**Macaca mulatta IDE (Insulin-degrading enzyme)**

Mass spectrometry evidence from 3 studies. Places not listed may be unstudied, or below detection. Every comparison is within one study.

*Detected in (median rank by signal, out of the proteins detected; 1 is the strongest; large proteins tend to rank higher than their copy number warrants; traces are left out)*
- stomach | no. 1100 of 6600 (1 study)
- skin of back | no. 1100 of 5300 (1 study)
- adrenal gland | no. 1500 of 7100 (1 study)
- seminal plasma | no. 840 of 1600 (1 study)
- pancreas | no. 1600 of 5300 (1 study)
- facial skin | no. 1300 of 3400 (1 study)
- cecum | no. 2000 of 6500 (1 study)
- fallopian tube | no. 2000 of 6400 (1 study)
- duodenum | no. 2000 of 5900 (1 study)
- aortic arch | no. 2000 of 4800 (1 study)
- liver | no. 2100 of 4900 (1 study)
- thyroid gland | no. 2100 of 5000 (1 study)
- thymus | no. 2500 of 6800 (1 study)
- femoral artery | no. 1800 of 3500 (1 study)
- carotid artery | no. 2200 of 4500 (1 study)
- ileocecum | no. 2400 of 5300 (1 study)
- spleen | no. 2700 of 6400 (1 study)
- kidney | no. 2600 of 5900 (1 study)
- femoral vein | no. 2100 of 3300 (1 study)
- lung | no. 2900 of 6200 (1 study)
- uterus | no. 2700 of 4800 (1 study)
- superior temporal gyrus | no. 3100 of 6000 (1 study)
- frontal pole | no. 3200 of 6000 (1 study)
- hypothalamus | no. 3500 of 6100 (1 study)
- supramarginal gyrus | no. 3600 of 6200 (1 study)
- hippocampus | no. 3600 of 5800 (1 study)
- pituitary gland | no. 4200 of 7200 (1 study)

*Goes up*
- albumin-depleted amniotic fluid from pregnant rhesus macaques; gestation day 110 vs day 85: 2.5× (n=7)

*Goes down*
- albumin-depleted amniotic fluid from pregnant rhesus macaques; gestation day 135 vs day 110: 1.7× (n=7)